3-hydroxyacyl-[acyl-carrier-protein] dehydratase (VIT_12s0055g01100), Vitis vinifera

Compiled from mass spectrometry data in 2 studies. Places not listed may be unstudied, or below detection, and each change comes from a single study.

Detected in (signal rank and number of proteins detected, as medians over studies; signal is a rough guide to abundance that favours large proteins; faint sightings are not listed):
- leaf — no. 1300 of 2900 (1 study)
- berry mesocarp — no. 930 of 1400 (1 study)
- leaf (Vitis vinifera with Grapevine red blotch virus) — no. 1400 of 3000 (1 study)
- leaf petiole — no. 1600 of 3900 (1 study)
- leaf petiole (Vitis vinifera with Grapevine red blotch virus) — no. 1800 of 4000 (1 study)

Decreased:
- veraison vs pre-veraison — berry mesocarp of Niagara Rosada grapevine — 2.7-fold (n=3)
- post-veraison vs pre-veraison — berry mesocarp of Niagara Rosada grapevine — 2.3-fold (n=3)